Small ribosomal subunit protein uS5 (CNAG_06605), Cryptococcus neoformans

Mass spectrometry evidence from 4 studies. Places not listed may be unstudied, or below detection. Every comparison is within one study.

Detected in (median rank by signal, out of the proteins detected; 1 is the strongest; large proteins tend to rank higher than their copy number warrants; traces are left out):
* cultured cells  no. 89 of 2700 (3 studies, 62 to 91)

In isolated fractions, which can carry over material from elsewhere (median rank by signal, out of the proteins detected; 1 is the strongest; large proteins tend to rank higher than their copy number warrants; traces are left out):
* cultured cells, cytoplasm  no. 41 of 820 (1 study)

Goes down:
* DMEM at 37°C and 5% CO2 vs YPD at 30°C, wild type — Cryptococcus neoformans KN99 cells — 1.8x (n=4)